Lin37 (Protein lin-37 homolog), Mus musculus [Q9D8N6]

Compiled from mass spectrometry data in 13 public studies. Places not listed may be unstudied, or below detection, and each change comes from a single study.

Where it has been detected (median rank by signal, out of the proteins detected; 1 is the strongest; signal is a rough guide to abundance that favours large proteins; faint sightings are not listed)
* hepatoma cells — no. 4300 of 8600 (1 study)
* Th2 cells — no. 4100 of 7200 (1 study)
* mast cells — no. 4000 of 6600 (1 study)
* glomerulus — no. 4200 of 6300 (1 study)
* spinal cord stem cell cultures — no. 4700 of 7700 (1 study)
* embryonic stem cells — no. 5300 of 7700 (2 studies, 4900 to 5600)

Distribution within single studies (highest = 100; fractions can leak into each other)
* fractions of neural stem cells: nucleus 100, whole 53, cytosol 41

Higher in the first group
* primary B cells from mouse lymph nodes; activated vs naive: 1.6-fold (n=3)
* intestinal epithelial cells isolated from the colon of mice; wild-type Citrobacter rodentium infection vs uninfected: 1.3-fold (n=2)
* mouse MIN6 pancreatic beta-cells; Tmed6 knockdown vs control: 2.3-fold (n=4)

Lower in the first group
* primary B cells from mouse lymph nodes; MYCi361 vs untreated, both activated: 1.7-fold (n=3)
* B cells purified from lymph nodes of adult C57BL/6 mice; anti-CD40 (40 h) vs naive: 2.4-fold (n=3)
* B cells purified from lymph nodes of adult C57BL/6 mice; anti-IgM (40 h) vs naive: 1.5-fold (n=3)
* cytoplasmic fraction of bone marrow cells from INR leukemic mice co-cultured with bone marrow endothelial cells; Compound 27 Elovl1 inhibitor (5 days) vs vehicle: 1.6-fold (n=3)
* cultured primary mouse mast cells; IL-4 and IL-33 vs untreated: 1.6-fold (n=4)
* cultured primary mouse mast cells; IgE, IL-4 and IL-33 vs untreated: 2.2-fold (n=4)

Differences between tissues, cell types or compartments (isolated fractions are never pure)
* mouse neural stem cells; nucleus vs whole cell input: 1.8-fold higher (n=4)
* mouse neural stem cells; nucleus vs cytosol: 2.4-fold higher (n=4)

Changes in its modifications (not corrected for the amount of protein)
* S138 phosphorylation (Q9D8N6): mouse Ba/F3 pro-B cells expressing JAK2 V617F; Ybx1 shRNA knockdown vs non-targeting shRNA: 12-fold higher (n=4)